== Arabidopsis thaliana At3g17160 – At3g17160 [AT3G17160] ==

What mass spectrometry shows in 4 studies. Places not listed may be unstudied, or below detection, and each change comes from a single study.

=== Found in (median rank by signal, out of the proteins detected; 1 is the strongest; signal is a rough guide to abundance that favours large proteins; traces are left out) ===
* cell suspension culture [no. 1500 of 4800 (1 study)]
* mature pollen [no. 1400 of 3700 (1 study)]

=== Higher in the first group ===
* nitrogen starvation vs control with nitrogen [Arabidopsis thaliana Col-0 plants]: 1.9× (n=4)

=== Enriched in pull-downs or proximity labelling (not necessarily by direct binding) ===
* histone H2B-TurboID pull-down vs nuclear TurboID-YFP control [biotin-labelled streptavidin pull-downs from transgenic Arabidopsis thaliana seedlings expressing nuclear TurboID-YFP]: 5.2× (n=3)